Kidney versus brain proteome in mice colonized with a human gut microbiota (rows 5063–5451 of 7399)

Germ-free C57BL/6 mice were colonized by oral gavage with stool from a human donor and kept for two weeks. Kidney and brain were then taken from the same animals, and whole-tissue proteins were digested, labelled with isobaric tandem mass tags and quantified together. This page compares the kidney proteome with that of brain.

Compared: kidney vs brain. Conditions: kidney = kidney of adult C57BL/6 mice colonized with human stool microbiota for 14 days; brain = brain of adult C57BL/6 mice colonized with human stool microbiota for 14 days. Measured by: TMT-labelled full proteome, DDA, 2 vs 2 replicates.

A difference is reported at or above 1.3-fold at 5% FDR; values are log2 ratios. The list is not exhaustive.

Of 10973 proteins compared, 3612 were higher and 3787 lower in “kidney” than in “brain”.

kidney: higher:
  Acaca, Acetyl-CoA carboxylase 1; +0.7, 2/2 agree
  Igfbp2, Insulin-like growth factor-binding protein 2; +0.7, 2/2 agree
  Snx18, Sorting nexin-18; +0.7, 2/2 agree
  Fyco1, FYVE and coiled-coil domain-containing protein 1; +0.7, 2/2 agree
  Rab29, Ras-related protein Rab-7L1; +0.7, 2/2 agree
  Dap, Death-associated protein 1; +0.7, 2/2 agree
  Ilvbl, 2-hydroxyacyl-CoA lyase 2; +0.7, 2/2 agree
  Sfswap, Splicing factor, suppressor of white-apricot homolog; +0.7, 2/2 agree
  Colgalt1, Procollagen galactosyltransferase 1; +0.7, 2/2 agree
  Dync2i1, Cytoplasmic dynein 2 intermediate chain 1; +0.7, 2/2 agree
  Itgal, Integrin alpha-L; +0.7, 2/2 agree
  Rpl18, Large ribosomal subunit protein eL18; +0.7, 2/2 agree
  Serpind1, Heparin cofactor 2; +0.7, 2/2 agree
  Ttc23, Tetratricopeptide repeat protein 23; +0.7, 2/2 agree
  Cox6c, Cytochrome c oxidase subunit 6C; +0.7, 2/2 agree
  Tgfbr3, Transforming growth factor beta receptor type 3; +0.7, 2/2 agree
  Ppcdc, Phosphopantothenoylcysteine decarboxylase; +0.7, 2/2 agree
  Fermt3, Fermitin family homolog 3; +0.7, 2/2 agree
  Naca, Nascent polypeptide-associated complex subunit alpha, muscle-specific form; +0.7, 2/2 agree
  Eefsec, Selenocysteine-specific elongation factor; +0.7, 2/2 agree
  Atosa, Atos homolog protein A; +0.7, 2/2 agree
  Usp1, Ubiquitin carboxyl-terminal hydrolase 1; +0.7, 2/2 agree
  Pbld2, Phenazine biosynthesis-like domain-containing protein 2; +0.7, 2/2 agree
  Nmnat1, Nicotinamide/nicotinic acid mononucleotide adenylyltransferase 1; +0.7, 2/2 agree
  Kif1c, Kinesin-like protein KIF1C; +0.7, 2/2 agree
  Ctsl, Procathepsin L; +0.7, 2/2 agree
  Oat, Ornithine aminotransferase, mitochondrial; +0.7, 2/2 agree
  Atp5pf, ATP synthase peripheral stalk subunit F6, mitochondrial; +0.7, 2/2 agree
  Ofd1, Centriole and centriolar satellite protein OFD1; +0.7, 2/2 agree
  Cdc42bpg, Serine/threonine-protein kinase MRCK gamma; +0.7, 2/2 agree
  Hdlbp, Vigilin; +0.7, 2/2 agree
  Rad9a, Cell cycle checkpoint control protein RAD9A; +0.6, 2/2 agree
  Slain2, SLAIN motif-containing protein 2; +0.6, 2/2 agree
  Rpl13a, Large ribosomal subunit protein uL13; +0.6, 2/2 agree
  Cmc2, COX assembly mitochondrial protein 2 homolog; +0.6, 2/2 agree
  Mob3c, MOB kinase activator 3C; +0.6, 2/2 agree
  Rpl36a, Large ribosomal subunit protein eL42; +0.6, 2/2 agree
  Spty2d1, Protein SPT2 homolog; +0.6, 2/2 agree
  Bcl10, B-cell lymphoma/leukemia 10; +0.6, 2/2 agree
  Cep43, Centrosomal protein 43; +0.6, 2/2 agree
  Cyp2s1, Cytochrome P450 2S1; +0.6, 2/2 agree
  Ptma, Prothymosin alpha; +0.6, 2/2 agree
  0610009B22Rik, RIKEN cDNA 0610009B22 gene; +0.6, 2/2 agree
  Arhgap29, Rho GTPase-activating protein 29; +0.6, 2/2 agree
  Stxbp4, Syntaxin-binding protein 4; +0.6, 2/2 agree
  P3h1, Prolyl 3-hydroxylase 1; +0.6, 2/2 agree
  Itgb5, Integrin beta-5; +0.6, 2/2 agree
  Fam98c, Family with sequence similarity 98, member C; +0.6, 2/2 agree
  Naxd, ATP-dependent (S)-NAD(P)H-hydrate dehydratase; +0.6, 2/2 agree
  Riok3, Serine/threonine-protein kinase RIO3; +0.6, 2/2 agree
  Cinp, Cyclin-dependent kinase 2-interacting protein; +0.6, 2/2 agree
  Cars2, Probable cysteine--tRNA ligase, mitochondrial; +0.6, 2/2 agree
  Zhx2, Zinc fingers and homeoboxes protein 2; +0.6, 2/2 agree
  Dnajc30, DnaJ homolog subfamily C member 30, mitochondrial; +0.6, 2/2 agree
  Pcnt, Pericentrin; +0.6, 2/2 agree
  Snrnp35, U11/U12 small nuclear ribonucleoprotein 35 kDa protein; +0.6, 2/2 agree
  Eef2, Elongation factor 2; +0.6, 2/2 agree
  Arf4, ADP-ribosylation factor 4; +0.6, 2/2 agree
  Rrp36, Ribosomal RNA processing protein 36 homolog; +0.6, 2/2 agree
  Pdk3, [Pyruvate dehydrogenase (acetyl-transferring)] kinase isozyme 3, mitochondrial; +0.6, 2/2 agree
  Atp13a3, Polyamine-transporting ATPase 13A3; +0.6, 2/2 agree
  Rpl13, Large ribosomal subunit protein eL13; +0.6, 2/2 agree
  Hmgcr, 3-hydroxy-3-methylglutaryl-coenzyme A reductase; +0.6, 2/2 agree
  Arl1, ADP-ribosylation factor-like protein 1; +0.6, 2/2 agree
  Dennd4c, DENN domain-containing protein 4C; +0.6, 2/2 agree
  Sirt3, NAD-dependent protein deacetylase sirtuin-3; +0.6, 2/2 agree
  Prkcsh, Glucosidase 2 subunit beta; +0.6, 2/2 agree
  Ephb4, Ephrin type-B receptor 4; +0.6, 2/2 agree
  Sephs1, Selenide, water dikinase 1; +0.6, 2/2 agree
  Ext1, Exostosin-1; +0.6, 2/2 agree
  Myo1g, Unconventional myosin-Ig; +0.6, 2/2 agree
  Tgfb1, Transforming growth factor beta-1 proprotein; +0.6, 2/2 agree
  Tfb1m, Dimethyladenosine transferase 1, mitochondrial; +0.6, 2/2 agree
  Rpl18a, Large ribosomal subunit protein eL20; +0.6, 2/2 agree
  Nr2c2ap, Nuclear receptor 2C2-associated protein; +0.6, 2/2 agree
  Ndufa3, NADH dehydrogenase [ubiquinone] 1 alpha subcomplex subunit 3; +0.6, 2/2 agree
  Xylt1, Xylosyltransferase 1; +0.6, 2/2 agree
  Naa80, N-alpha-acetyltransferase 80; +0.6, 2/2 agree
  Mtfmt, Methionyl-tRNA formyltransferase, mitochondrial; +0.6, 2/2 agree
  Als2cl, ALS2 C-terminal-like protein; +0.6, 2/2 agree
  Casp7, Caspase-7; +0.6, 2/2 agree
  Pgls, 6-phosphogluconolactonase; +0.6, 2/2 agree
  Myg1, MYG1 exonuclease; +0.6, 2/2 agree
  Pigo, GPI ethanolamine phosphate transferase 3, catalytic subunit; +0.6, 2/2 agree
  Pnp, Purine nucleoside phosphorylase; +0.6, 2/2 agree
  Ankfy1, Rabankyrin-5; +0.6, 2/2 agree
  Hs1bp3, HCLS1-binding protein 3; +0.6, 2/2 agree
  Edem3, ER degradation-enhancing alpha-mannosidase-like protein 3; +0.6, 2/2 agree
  Phtf2, Protein PHTF2; +0.6, 2/2 agree
  Mrpl13, Large ribosomal subunit protein uL13m; +0.6, 2/2 agree
  Ugt2b38, UDP glucuronosyltransferase 2 family, polypeptide B38; +0.6, 2/2 agree
  Kdelr1, ER lumen protein-retaining receptor 1; +0.6, 2/2 agree
  Pnkp, Bifunctional polynucleotide phosphatase/kinase; +0.6, 2/2 agree
  Dtnbp1, Dysbindin; +0.6, 2/2 agree
  Resf1, Retroelement silencing factor 1; +0.6, 2/2 agree
  Atad3a, ATPase family AAA domain-containing protein 3A; +0.6, 2/2 agree
  Nedd1, Protein NEDD1; +0.6, 2/2 agree
  Ppara, Peroxisome proliferator-activated receptor alpha; +0.6, 2/2 agree
  Ddx28, Probable ATP-dependent RNA helicase DDX28; +0.6, 2/2 agree
  Gstcd, Glutathione S-transferase C-terminal domain-containing protein; +0.6, 2/2 agree
  Dusp22, Dual specificity protein phosphatase 22; +0.6, 2/2 agree
  Afg2b, ATPase family gene 2 protein homolog B; +0.6, 2/2 agree
  Naa40, N-alpha-acetyltransferase 40; +0.6, 2/2 agree
  Rpl28, Large ribosomal subunit protein eL28; +0.6, 2/2 agree
  Traf5, TNF receptor-associated factor 5; +0.6, 2/2 agree
  Ufsp2, Ufm1-specific protease 2; +0.6, 2/2 agree
  Zc3h3, Zinc finger CCCH domain-containing protein 3; +0.6, 2/2 agree
  Trmt1, tRNA (guanine(26)-N(2))-dimethyltransferase; +0.6, 2/2 agree
  Slc36a2, Proton-coupled amino acid transporter 2; +0.6, 2/2 agree
  Ints7, Integrator complex subunit 7; +0.6, 2/2 agree
  Cant1, Soluble calcium-activated nucleotidase 1; +0.6, 2/2 agree
  Rabac1, Prenylated Rab acceptor protein 1; +0.6, 2/2 agree
  Fmnl3, Formin-like protein 3; +0.6, 2/2 agree
  Cox4i1, Cytochrome c oxidase subunit 4 isoform 1, mitochondrial; +0.6, 2/2 agree
  Ifih1, Interferon-induced helicase C domain-containing protein 1; +0.6, 2/2 agree
  Swt1, Transcriptional protein SWT1; +0.6, 2/2 agree
  Adamts1, A disintegrin and metalloproteinase with thrombospondin motifs 1; +0.6, 2/2 agree
  Sec24a, Protein transport protein Sec24A; +0.6, 2/2 agree
  Hdac6, Protein deacetylase HDAC6; +0.6, 2/2 agree
  Yeats2, YEATS domain-containing protein 2; +0.6, 2/2 agree
  Ppan, Suppressor of SWI4 1 homolog; +0.6, 2/2 agree
  Ghitm, Growth hormone-inducible transmembrane protein; +0.6, 2/2 agree
  Fut8, Alpha-(1,6)-fucosyltransferase; +0.6, 2/2 agree
  Rpl19, Large ribosomal subunit protein eL19; +0.6, 2/2 agree
  Rpl32, Large ribosomal subunit protein eL32; +0.6, 2/2 agree
  Rpl31, Large ribosomal subunit protein eL31; +0.6, 2/2 agree
  Exosc3, Exosome complex component RRP40; +0.6, 2/2 agree
  Dap3, Small ribosomal subunit protein mS29; +0.6, 2/2 agree
  Piwil4, Piwi-like protein 4; +0.6, 2/2 agree
  Tmed9, Transmembrane emp24 domain-containing protein 9; +0.6, 2/2 agree
  Rdh13, Retinol dehydrogenase 13; +0.6, 2/2 agree
  Atf7, Cyclic AMP-dependent transcription factor ATF-7; +0.6, 2/2 agree
  Eef1d, Elongation factor 1-delta; +0.6, 2/2 agree
  Ciao1, Probable cytosolic iron-sulfur protein assembly protein CIAO1; +0.6, 2/2 agree
  Amfr, E3 ubiquitin-protein ligase AMFR; +0.6, 2/2 agree
  Parp16, Protein mono-ADP-ribosyltransferase PARP16; +0.6, 2/2 agree
  Ints6l, Integrator complex subunit 6-like; +0.6, 2/2 agree
  Rps23, Small ribosomal subunit protein uS12; +0.6, 2/2 agree
  Rpl23a, Large ribosomal subunit protein uL23; +0.6, 2/2 agree
  Ubxn8, UBX domain-containing protein 8; +0.6, 2/2 agree
  Uba52, Ubiquitin-ribosomal protein eL40 fusion protein; +0.6, 2/2 agree
  Emg1, Ribosomal RNA small subunit methyltransferase NEP1; +0.6, 2/2 agree
  Adh5, Alcohol dehydrogenase class-3; +0.6, 2/2 agree
  Tmem126a, Transmembrane protein 126A; +0.6, 2/2 agree
  Cert1, Ceramide transfer protein; +0.6, 2/2 agree
  Itgb4, Integrin beta-4; +0.6, 2/2 agree
  Plekhm1, Pleckstrin homology domain-containing family M member 1; +0.6, 2/2 agree
  C1rl, Complement C1r subcomponent-like protein; +0.6, 2/2 agree
  Dtnb, Dystrobrevin beta; +0.6, 2/2 agree
  Nin, Ninein; +0.6, 2/2 agree
  Ap1g2, AP-1 complex subunit gamma-like 2; +0.6, 2/2 agree
  Mrpl40, Large ribosomal subunit protein mL40; +0.6, 2/2 agree
  Ndufb3, NADH dehydrogenase [ubiquinone] 1 beta subcomplex subunit 3; +0.6, 2/2 agree
  Rpl7, Large ribosomal subunit protein uL30; +0.6, 2/2 agree
  Rpl7a, Large ribosomal subunit protein eL8; +0.6, 2/2 agree
  Phactr4, Phosphatase and actin regulator 4; +0.6, 2/2 agree
  Mrpl32, Large ribosomal subunit protein bL32m; +0.6, 2/2 agree
  Ndufv3, NADH dehydrogenase [ubiquinone] flavoprotein 3, mitochondrial; +0.6, 2/2 agree
  Tpd52, Tumor protein D52; +0.6, 2/2 agree
  Zbed3, Zinc finger BED domain-containing protein 3; +0.6, 2/2 agree
  Ppp4r1, Serine/threonine-protein phosphatase 4 regulatory subunit 1; +0.6, 2/2 agree
  Srp72, Signal recognition particle subunit SRP72; +0.6, 2/2 agree
  Znf277, Zinc finger protein 277; +0.6, 2/2 agree
  Wdr43, WD repeat-containing protein 43; +0.6, 2/2 agree
  Prlr, Prolactin receptor; +0.6, 2/2 agree
  Gmpr, GMP reductase 1; +0.6, 2/2 agree
  Gadd45gip1, Large ribosomal subunit protein mL64; +0.6, 2/2 agree
  Syne3, Nesprin-3; +0.6, 2/2 agree
  Ide, Insulin-degrading enzyme; +0.6, 2/2 agree
  Urod, Uroporphyrinogen decarboxylase; +0.6, 2/2 agree
  Tyk2, Non-receptor tyrosine-protein kinase TYK2; +0.6, 2/2 agree
  Mrps30, Large ribosomal subunit protein mL65; +0.6, 2/2 agree
  Nr1h4, Bile acid receptor; +0.6, 2/2 agree
  Rpl24, Large ribosomal subunit protein eL24; +0.6, 2/2 agree
  Cln5, Bis(monoacylglycero)phosphate synthase CLN5; +0.6, 2/2 agree
  Papss1, Bifunctional 3'-phosphoadenosine 5'-phosphosulfate synthase 1; +0.6, 2/2 agree
  Fam169b, Protein FAM169B; +0.6, 2/2 agree
  Dio1, Type I iodothyronine deiodinase; +0.6, 2/2 agree
  Baiap2l1, BAR/IMD domain-containing adapter protein 2-like 1; +0.6, 2/2 agree
  Jup, Junction plakoglobin; +0.6, 2/2 agree
  Was, Actin nucleation-promoting factor WAS; +0.6, 2/2 agree
  Mphosph10, U3 small nucleolar ribonucleoprotein protein MPP10; +0.6, 2/2 agree
  Pgghg, Protein-glucosylgalactosylhydroxylysine glucosidase; +0.6, 2/2 agree
  Commd2, COMM domain-containing protein 2; +0.6, 2/2 agree
  Ikzf1, DNA-binding protein Ikaros; +0.6, 2/2 agree
  Cgrrf1, Cell growth regulator with RING finger domain protein 1; +0.6, 2/2 agree
  Mup4, Major urinary protein 4; +0.6, 2/2 agree
  Capn1, Calpain-1 catalytic subunit; +0.6, 2/2 agree
  Map2k3, Dual specificity mitogen-activated protein kinase kinase 3; +0.6, 2/2 agree
  Kgd4, Alpha-ketoglutarate dehydrogenase component 4; +0.6, 2/2 agree
  Abcg1, ATP-binding cassette sub-family G member 1; +0.6, 2/2 agree
  Idi1, Isopentenyl-diphosphate Delta-isomerase 1; +0.6, 2/2 agree
  Nfkb1, Nuclear factor NF-kappa-B p105 subunit; +0.6, 2/2 agree
  Golgb1, Golgi autoantigen, golgin subfamily b, macrogolgin 1; +0.6, 2/2 agree

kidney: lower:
  Atp2a2, Sarcoplasmic/endoplasmic reticulum calcium ATPase 2; -0.8, 2/2 agree
  Tsc2, Tuberin; -0.8, 2/2 agree
  Plec, Plectin; -0.8, 2/2 agree
  Pcdhb1, Protocadherin beta 1; -0.8, 2/2 agree
  Ptp4a1, Protein tyrosine phosphatase type IVA 1; -0.8, 2/2 agree
  Obsl1, Obscurin-like protein 1; -0.8, 2/2 agree
  Fam20c, Extracellular serine/threonine protein kinase FAM20C; -0.8, 2/2 agree
  Chmp5, Charged multivesicular body protein 5; -0.8, 2/2 agree
  Ssh2, Protein phosphatase Slingshot homolog 2; -0.8, 2/2 agree
  Zranb2, Zinc finger Ran-binding domain-containing protein 2; -0.8, 2/2 agree
  Vps41, Vacuolar protein sorting-associated protein 41 homolog; -0.8, 2/2 agree
  Mlst8, Target of rapamycin complex subunit LST8; -0.8, 2/2 agree
  Plxna3, Plexin-A3; -0.8, 2/2 agree
  Znf512, Zinc finger protein 512; -0.8, 2/2 agree
  Gpi, Glucose-6-phosphate isomerase; -0.8, 2/2 agree
  Mreg, Melanoregulin; -0.8, 2/2 agree
  Flywch2, FLYWCH family member 2; -0.8, 2/2 agree
  Src, Proto-oncogene tyrosine-protein kinase Src; -0.8, 2/2 agree
  Gmfb, Glia maturation factor beta; -0.8, 2/2 agree
  Appl2, DCC-interacting protein 13-beta; -0.8, 2/2 agree
  Cyp2j9, Cytochrome P450 CYP2J9; -0.8, 2/2 agree
  Rhbdd2, Rhomboid domain-containing protein 2; -0.8, 2/2 agree
  St6galnac4, Alpha-N-acetyl-neuraminyl-2,3-beta-galactosyl-1,3-N-acetyl-galactosaminide alpha-2,6-sialyltransferase; -0.8, 2/2 agree
  Pcdhga3, Protocadherin gamma A3; -0.8, 2/2 agree
  Usp13, Ubiquitin carboxyl-terminal hydrolase 13; -0.8, 2/2 agree
  Gde1, Glycerophosphodiester phosphodiesterase 1; -0.8, 2/2 agree
  Kat6a, Histone acetyltransferase KAT6A; -0.8, 2/2 agree
  Dnajc7, DnaJ homolog subfamily C member 7; -0.8, 2/2 agree
  Rhou, Rho-related GTP-binding protein RhoU; -0.8, 2/2 agree
  Nprl2, GATOR1 complex protein NPRL2; -0.8, 2/2 agree
  Sub1, Activated RNA polymerase II transcriptional coactivator p15; -0.8, 2/2 agree
  Slc4a7, Sodium bicarbonate cotransporter 3; -0.8, 2/2 agree
  Arpc3, Actin-related protein 2/3 complex subunit 3; -0.8, 2/2 agree
  Rcn1, Reticulocalbin-1; -0.8, 2/2 agree
  Jph1, Junctophilin-1; -0.8, 2/2 agree
  Nr4a3, Nuclear receptor subfamily 4 group A member 3; -0.8, 2/2 agree
  Epn1, Epsin-1; -0.8, 2/2 agree
  Ralgapa1, Ral GTPase-activating protein subunit alpha-1; -0.8, 2/2 agree
  Ranbp9, Ran-binding protein 9; -0.8, 2/2 agree
  Eno3, Beta-enolase; -0.8, 2/2 agree
  Cetn2, Centrin-2; -0.8, 2/2 agree
  Cap1, Adenylyl cyclase-associated protein 1; -0.8, 2/2 agree
  Nprl3, GATOR1 complex protein NPRL3; -0.8, 2/2 agree
  Rdh12, Retinol dehydrogenase 12; -0.8, 2/2 agree
  Frmpd3, FERM and PDZ domain-containing 3; -0.8, 2/2 agree
  Psmb1, Proteasome subunit beta type-1; -0.8, 2/2 agree
  Strbp, Spermatid perinuclear RNA-binding protein; -0.8, 2/2 agree
  Akap8l, A-kinase anchor protein 8-like; -0.8, 2/2 agree
  Dcaf12l1, DDB1- and CUL4-associated factor 12-like protein 1; -0.8, 2/2 agree
  Cfap74, Cilia- and flagella-associated protein 74; -0.8, 2/2 agree
  Fto, Alpha-ketoglutarate-dependent dioxygenase FTO; -0.8, 2/2 agree
  Pafah1b3, Platelet-activating factor acetylhydrolase IB subunit alpha1; -0.8, 2/2 agree
  Hck, Tyrosine-protein kinase HCK; -0.8, 2/2 agree
  Armt1, Damage-control phosphatase ARMT1; -0.8, 2/2 agree
  Hsdl1, Inactive hydroxysteroid dehydrogenase-like protein 1; -0.8, 2/2 agree
  Cdkn2d, Cyclin-dependent kinase 4 inhibitor D; -0.8, 2/2 agree
  Serpinb1a, Leukocyte elastase inhibitor A; -0.8, 2/2 agree
  Fam184a, Family with sequence similarity 184, member A; -0.8, 2/2 agree
  Mecp2, Methyl-CpG-binding protein 2; -0.8, 2/2 agree
  Ubl3, Ubiquitin-like protein 3; -0.8, 2/2 agree
  Zfr, Zinc finger RNA-binding protein; -0.8, 2/2 agree
  Kat5, Histone acetyltransferase KAT5; -0.8, 2/2 agree
  Ecel1, Endothelin-converting enzyme-like 1; -0.8, 2/2 agree
  Crybg1, Crystallin beta-gamma domain-containing 1; -0.8, 2/2 agree
  Wdr48, WD repeat-containing protein 48; -0.8, 2/2 agree
  Cc2d1a, Coiled-coil and C2 domain-containing protein 1A; -0.8, 2/2 agree
  Rpgr, X-linked retinitis pigmentosa GTPase regulator; -0.8, 2/2 agree
  Asic2, Acid-sensing ion channel 2; -0.8, 2/2 agree
  Fgd1, FYVE, RhoGEF and PH domain-containing protein 1; -0.8, 2/2 agree
  Slc25a46, Mitochondrial outer membrane protein SLC25A46; -0.8, 2/2 agree
  Elp5, Elongator complex protein 5; -0.8, 2/2 agree
  Abca1, Phospholipid-transporting ATPase ABCA1; -0.8, 2/2 agree
  Magi3, Membrane-associated guanylate kinase, WW and PDZ domain-containing protein 3; -0.8, 2/2 agree
  Fam241b, Protein FAM241B; -0.8, 2/2 agree
  Adissp, Adipose-secreted signaling protein; -0.8, 2/2 agree
  Tle2, Transducin-like enhancer protein 2; -0.8, 2/2 agree
  Srm, Spermidine synthase; -0.8, 2/2 agree
  Erich5, Glutamate-rich protein 5; -0.8, 2/2 agree
  Pgam1, Phosphoglycerate mutase 1; -0.8, 2/2 agree
  Acap2, Arf-GAP with coiled-coil, ANK repeat and PH domain-containing protein 2; -0.8, 2/2 agree
  Grk6, G protein-coupled receptor kinase 6; -0.8, 2/2 agree
  Ythdf1, YTH domain-containing family protein 1; -0.8, 2/2 agree
  Plekho1, Pleckstrin homology domain-containing family O member 1; -0.8, 2/2 agree
  Macroh2a2, Core histone macro-H2A.2; -0.8, 2/2 agree
  Dusp28, Dual specificity phosphatase 28; -0.8, 2/2 agree
  Btbd3, BTB/POZ domain-containing protein 3; -0.8, 2/2 agree
  Macf1, Microtubule-actin cross-linking factor 1, isoforms 1/2/3/4; -0.8, 2/2 agree
  Kctd12, BTB/POZ domain-containing protein KCTD12; -0.8, 2/2 agree
  Septin9, Septin-9; -0.8, 2/2 agree
  Tnnt3, Troponin T, fast skeletal muscle; -0.8, 2/2 agree
  Myh4, Myosin-4; -0.8, 2/2 agree
  Ccdc127, Coiled-coil domain-containing protein 127; -0.8, 2/2 agree
  Cops3, COP9 signalosome complex subunit 3; -0.8, 2/2 agree
  Gtf2h1, General transcription factor IIH subunit 1; -0.8, 2/2 agree
  Gm55978, Small integral membrane protein 39; -0.8, 2/2 agree
  Tmem151b, Transmembrane protein 151B; -0.8, 2/2 agree
  Hnrnpd, Heterogeneous nuclear ribonucleoprotein D0; -0.8, 2/2 agree
  Mnt, Max-binding protein MNT; -0.8, 2/2 agree
  Cntn6, Contactin-6; -0.8, 2/2 agree
  Hip1, Huntingtin-interacting protein 1; -0.8, 2/2 agree
  Dennd5a, DENN domain-containing protein 5A; -0.8, 2/2 agree
  Lrrn4, Leucine-rich repeat neuronal protein 4; -0.8, 2/2 agree
  Arhgef7, Rho guanine nucleotide exchange factor 7; -0.8, 2/2 agree
  Fa2h, Fatty acid 2-hydroxylase; -0.8, 2/2 agree
  Prx, Periaxin; -0.8, 2/2 agree
  Haus1, HAUS augmin-like complex subunit 1; -0.8, 2/2 agree
  S100pbp, S100P-binding protein; -0.8, 2/2 agree
  Mgrn1, E3 ubiquitin-protein ligase MGRN1; -0.8, 2/2 agree
  Mvb12b, Multivesicular body subunit 12B; -0.8, 2/2 agree
  Arpc4, Actin-related protein 2/3 complex subunit 4; -0.8, 2/2 agree
  Them4, Acyl-coenzyme A thioesterase THEM4; -0.8, 2/2 agree
  Pi4ka, Phosphatidylinositol 4-kinase alpha; -0.8, 2/2 agree
  Nrp2, Neuropilin-2; -0.8, 2/2 agree
  Dync1h1, Cytoplasmic dynein 1 heavy chain 1; -0.8, 2/2 agree
  Stub1, E3 ubiquitin-protein ligase CHIP; -0.8, 2/2 agree
  Phlpp2, PH domain leucine-rich repeat-containing protein phosphatase 2; -0.8, 2/2 agree
  Custos, Protein CUSTOS; -0.8, 2/2 agree
  Amotl1, Angiomotin-like protein 1; -0.8, 2/2 agree
  Khdrbs1, KH domain-containing, RNA-binding, signal transduction-associated protein 1; -0.8, 2/2 agree
  Armcx2, Armadillo repeat-containing X-linked protein 2; -0.8, 2/2 agree
  Afap1l1, Actin filament-associated protein 1-like 1; -0.8, 2/2 agree
  Agpat5, 1-acyl-sn-glycerol-3-phosphate acyltransferase epsilon; -0.8, 2/2 agree
  Polr2l, DNA-directed RNA polymerases I, II, and III subunit RPABC5; -0.8, 2/2 agree
  Cdc26, Anaphase-promoting complex subunit CDC26; -0.8, 2/2 agree
  Rnft2, RING finger and transmembrane domain-containing protein 2; -0.8, 2/2 agree
  Cbl, E3 ubiquitin-protein ligase CBL; -0.8, 2/2 agree
  Nck2, Cytoplasmic protein NCK2; -0.8, 2/2 agree
  Smcr8, Guanine nucleotide exchange protein SMCR8; -0.8, 2/2 agree
  Cldnd1, Claudin domain-containing protein 1; -0.8, 2/2 agree
  Gstm7, Glutathione S-transferase Mu 7; -0.8, 2/2 agree
  St7, Suppressor of tumorigenicity 7 protein; -0.8, 2/2 agree
  Abtb3, Ankyrin repeat- and BTB/POZ domain-containing protein 3; -0.8, 2/2 agree
  Cdk19, Cyclin-dependent kinase 19; -0.8, 2/2 agree
  Fbxo44, F-box only protein 44; -0.8, 2/2 agree
  Syt6, Synaptotagmin-6; -0.8, 2/2 agree
  Hal, Histidine ammonia-lyase; -0.8, 2/2 agree
  Dynlt3, Dynein light chain Tctex-type 3; -0.8, 2/2 agree
  Iffo1, Non-homologous end joining factor IFFO1; -0.8, 2/2 agree
  Dcaf7, DDB1- and CUL4-associated factor 7; -0.8, 2/2 agree
  Ankrd11, Ankyrin repeat domain-containing protein 11; -0.8, 2/2 agree
  Sh3pxd2a, SH3 and PX domain-containing protein 2A; -0.8, 2/2 agree
  Sgta, Small glutamine-rich tetratricopeptide repeat-containing protein alpha; -0.8, 2/2 agree
  Dyrk1b, Dual specificity tyrosine-phosphorylation-regulated kinase 1B; -0.8, 2/2 agree
  Q8VCE4, Uncharacterized protein C9orf40 homolog; -0.8, 2/2 agree
  Nr2c2, Nuclear receptor subfamily 2 group C member 2; -0.8, 2/2 agree
  Gm3839, Glyceraldehyde-3-phosphate dehydrogenase; -0.8, 2/2 agree
  Retreg3, Reticulophagy regulator 3; -0.8, 2/2 agree
  Dnajb4, DnaJ homolog subfamily B member 4; -0.8, 2/2 agree
  Mdm4, Protein Mdm4; -0.8, 2/2 agree
  Micall1, MICAL-like protein 1; -0.8, 2/2 agree
  Cbr1, Carbonyl reductase [NADPH] 1; -0.8, 2/2 agree
  Psph, Phosphoserine phosphatase; -0.8, 2/2 agree
  Gigyf1, GRB10-interacting GYF protein 1; -0.8, 2/2 agree
  Cpa2, Carboxypeptidase A2; -0.8, 2/2 agree
  Bche, Cholinesterase; -0.8, 2/2 agree
  Hmgn3, High mobility group nucleosome-binding domain-containing protein 3; -0.8, 2/2 agree
  Sparc, SPARC; -0.8, 2/2 agree
  Dnajb14, DnaJ homolog subfamily B member 14; -0.8, 2/2 agree
  Ctrl, Chymopasin; -0.8, 2/2 agree
  Nfix, Nuclear factor 1 X-type; -0.8, 2/2 agree
  Rasd2, GTP-binding protein Rhes; -0.8, 2/2 agree
  Hint3, Adenosine 5'-monophosphoramidase HINT3; -0.8, 2/2 agree
  Daam1, Disheveled-associated activator of morphogenesis 1; -0.8, 2/2 agree
  Spred1, Sprouty-related, EVH1 domain-containing protein 1; -0.8, 2/2 agree
  Per2, Period circadian protein homolog 2; -0.8, 2/2 agree
  Pax6, Paired box protein Pax-6; -0.8, 2/2 agree
  Uvrag, UV radiation resistance-associated protein; -0.8, 2/2 agree
  Znf365, Protein ZNF365; -0.8, 2/2 agree
  Lpgat1, Acyl-CoA:lysophosphatidylglycerol acyltransferase 1; -0.8, 2/2 agree
  Smco3, Single-pass membrane and coiled-coil domain-containing protein 3; -0.8, 2/2 agree
  Cldn5, Claudin-5; -0.8, 2/2 agree
  Tmem94, Transmembrane protein 94; -0.8, 2/2 agree
  Faim, Fas apoptotic inhibitory molecule 1; -0.8, 2/2 agree
  Arsg, Arylsulfatase G; -0.8, 2/2 agree
  Q9CYS6, Uncharacterized protein C2orf72 homolog; -0.8, 2/2 agree
  Araf, Serine/threonine-protein kinase A-Raf; -0.8, 2/2 agree
  Mex3d, RNA-binding protein MEX3D; -0.8, 2/2 agree
  Vps53, Vacuolar protein sorting-associated protein 53 homolog; -0.8, 2/2 agree
  Borcs7, BLOC-1-related complex subunit 7; -0.8, 2/2 agree
  Chchd6, MICOS complex subunit Mic25; -0.8, 2/2 agree
  Cbx3, Chromobox protein homolog 3; -0.8, 2/2 agree
  Hmox2, Heme oxygenase 2; -0.8, 2/2 agree
  Jcad, Junctional cadherin 5-associated protein; -0.8, 2/2 agree
  Rab40c, Ras-related protein Rab-40C; -0.8, 2/2 agree
  Paat, ATPase PAAT; -0.8, 2/2 agree
  Ablim1, Actin-binding LIM protein 1; -0.8, 2/2 agree
  Smarcal1, SWI/SNF-related matrix-associated actin-dependent regulator of chromatin subfamily A-like protein 1; -0.8, 2/2 agree
  Arpp19, cAMP-regulated phosphoprotein 19; -0.8, 2/2 agree
  Aplp2, Amyloid beta precursor like protein 2; -0.8, 2/2 agree
  Creld1, Protein disulfide isomerase Creld1; -0.8, 2/2 agree
  Q9D9H8, Mitochondrial protein C2orf69 homolog; -0.8, 2/2 agree
  Gps2, G protein pathway suppressor 2; -0.8, 2/2 agree
  Asb1, Ankyrin repeat and SOCS box protein 1; -0.8, 2/2 agree
  Bltp1, Bridge-like lipid transfer protein family member 1; -0.8, 2/2 agree
  Mzt1, Mitotic-spindle organizing protein 1; -0.7, 2/2 agree